## SL 17:0;O/16:1;O

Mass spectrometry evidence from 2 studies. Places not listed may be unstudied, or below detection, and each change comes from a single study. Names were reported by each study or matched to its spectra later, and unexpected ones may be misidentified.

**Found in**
intestinal lumen (Homo sapiens) [1 study]
stool (Homo sapiens) [1 study]
liver (Mus musculus) [1 study]
blood plasma (Mus musculus) [1 study]